Title: High-fat diet versus chow: aortic arch proteome of male Ldlr-deficient mice [1-155 of 466]

This compares the aortic arch of male LDL receptor-deficient mice fed a high-fat, high-cholesterol diet for 15 weeks with that of chow-fed mice of the same genotype. Without the LDL receptor, the diet raises plasma cholesterol sharply and leads to atherosclerotic plaques and calcification in the aorta. Proteins were quantified in whole tissue by label-free mass spectrometry.

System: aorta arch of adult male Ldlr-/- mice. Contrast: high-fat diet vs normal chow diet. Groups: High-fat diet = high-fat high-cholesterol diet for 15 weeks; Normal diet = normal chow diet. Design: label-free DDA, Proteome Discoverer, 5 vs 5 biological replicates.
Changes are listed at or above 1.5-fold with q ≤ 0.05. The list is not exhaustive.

Of 1969 proteins compared, 310 were higher and 156 lower in “High-fat diet” than in “Normal diet”.

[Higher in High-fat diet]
gene name,factor,consistent replicates
Spp1,65-fold,5/5
Ctss,25-fold,5/5
Thbs1,19-fold,5/5
Alpl,17-fold,5/5
Mmp3,17-fold,5/5
Fcer1g,16-fold,5/5
Lgals3,13-fold,5/5
Gusb,13-fold,5/5
Col12a1,12-fold,5/5
Fabp5,11-fold,5/5
Tcirg1,11-fold,5/5
Prg4,11-fold,5/5
Frzb,11-fold,5/5
Mmp2,10-fold,5/5
Fn1,9.6-fold,5/5
Cotl1,9.6-fold,5/5
Hp,9.3-fold,5/5
Ctsl,8.9-fold,5/5
Npl,8-fold,5/5
Serpina3n,7.6-fold,5/5
Lgals3bp,7.4-fold,5/5
Hk3,7.3-fold,5/5
Lcp1,7.3-fold,5/5
Dclk1,7.1-fold,5/5
Nceh1,7-fold,5/5
Psap,6.7-fold,5/5
Coro1a,6.7-fold,5/5
Cyp1b1,6.7-fold,5/5
C1qc,6.6-fold,5/5
H6pd,6.6-fold,5/5
F9,6.2-fold,5/5
Ltbp2,5.9-fold,5/5
Ctsb,5.8-fold,5/5
Sgpl1,5.6-fold,5/5
Nt5c3a,5.5-fold,5/5
C1qa,5.3-fold,5/5
Atp6v1e1,5.3-fold,5/5
Hexa,5.2-fold,5/5
Lpl,5.2-fold,5/5
Fga,5.2-fold,5/5
Fmod,5.2-fold,5/5
Ctsz,5.1-fold,5/5
Pltp,5.1-fold,5/5
Fgg,4.9-fold,5/5
Aimp1,4.9-fold,5/5
Chad,4.9-fold,5/5
Vcam1,4.8-fold,5/5
Gm2a,4.7-fold,5/5
Basp1,4.7-fold,5/5
Lgmn,4.6-fold,5/5
Etf1,4.5-fold,5/5
P01655,4.4-fold,5/5
Abhd12,4.4-fold,5/5
Hmox2,4.3-fold,5/5
Apoe,4.2-fold,5/5
Cd44,4.1-fold,5/5
Mgl2,4.1-fold,5/5
Ctsd,4.1-fold,5/5
Angptl2,4-fold,5/5
Lamp2,3.9-fold,5/5
Clu,3.8-fold,5/5
Fgb,3.7-fold,5/5
Ppic,3.7-fold,5/5
F2,3.6-fold,5/5
Mgp,3.6-fold,5/5
Ighg2b,3.5-fold,5/5
Atp6v1g1,3.5-fold,2/2
Atp6v1a,3.4-fold,5/5
Apob,3.4-fold,5/5

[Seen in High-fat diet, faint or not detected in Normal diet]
gene,replicates detected
Col2a1,5/5
Itgb2,5/5
Fermt3,5/5
Lsp1,5/5
P2rx4,5/5
Gbp7,5/5
Syngr1,5/5
Ptprc,5/5
Ecm2,4/5
Rala,4/5
Naa10,5/5
Abca1,5/5
Oxr1,5/5
Matn2,4/5
Tceal3,4/5
Atp6v0a1,5/5
Bin2,5/5

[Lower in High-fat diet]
symbol,factor,consistent replicates
Stum,8.5-fold,3/3
Diaph2,4.6-fold,5/5
Hsd11b1,4.4-fold,4/4
Serpina1e,4.3-fold,5/5
Mapre3,3.5-fold,3/3
Ntn1,3.2-fold,5/5
Sparcl1,3-fold,4/4
Fdps,2.8-fold,5/5
App,2.8-fold,5/5
Gucy1b1,2.6-fold,5/5
Sgca,2.5-fold,4/4
Pcp4l1,2.4-fold,5/5
Pdlim4,2.3-fold,5/5
Akap12,2.2-fold,5/5
Gucy1a1,2.2-fold,5/5
Limch1,2.1-fold,5/5
Sgcd,2.1-fold,5/5
Xirp1,2.1-fold,5/5
Lims2,2.1-fold,5/5
Col6a6,2.1-fold,5/5
Anxa11,2.1-fold,5/5
Cnn3,2.1-fold,5/5
Sntb1,2-fold,5/5
Pbxip1,2-fold,5/5
Prkaca,2-fold,4/4
Susd5,2-fold,5/5
Dstn,2-fold,5/5
Thsd4,2-fold,4/4
Tpm2,2-fold,5/5
Ppp1r14a,2-fold,5/5
Filip1l,2-fold,5/5
Cend1,2-fold,5/5
Prkg1,2-fold,5/5
Cav2,2-fold,5/5
Flii,2-fold,5/5
Hspb6,2-fold,5/5
Cnn1,2-fold,5/5
Pgm5,1.9-fold,5/5
Anxa6,1.9-fold,5/5
Ist1,1.9-fold,5/5
Fhl3,1.9-fold,5/5
Itga3,1.9-fold,5/5
Cap2,1.9-fold,5/5
Csrp2,1.9-fold,5/5
Limd1,1.9-fold,5/5
Tes,1.9-fold,5/5
Synpo2,1.9-fold,5/5
Pdlim3,1.9-fold,5/5
Hnrnph3,1.9-fold,5/5
Zyx,1.9-fold,5/5
Atp2a3,1.9-fold,5/5
Enah,1.9-fold,5/5
Ppp1r12c,1.9-fold,5/5
Phgdh,1.9-fold,5/5
Gm20521,1.9-fold,5/5
Myh11,1.9-fold,5/5
Uaca,1.8-fold,5/5
Mcam,1.8-fold,5/5
Ppp1r12b,1.8-fold,5/5
Tceal5,1.8-fold,5/5
Ppp1r12a,1.8-fold,5/5
Smtn,1.8-fold,5/5
Unc45a,1.8-fold,5/5
Aspn,1.8-fold,5/5
Commd1,1.8-fold,5/5
Gnb4,1.8-fold,5/5
Msrb3,1.8-fold,5/5
Hspb7,1.8-fold,5/5
Myl9,1.8-fold,5/5

Proteins that rise are dominated by macrophage and leukocyte markers (Ptprc, Itgb2, galectin-3, cathepsin S, Fcer1g) and by the osteogenic, calcification-associated proteins osteopontin and tissue-nonspecific alkaline phosphatase. This fits plaque formation, so much of the change reflects infiltrating cells rather than altered expression within the same cells. Smooth muscle proteins such as smoothelin, transgelin, calponin-3 and soluble guanylate cyclase are modestly lower.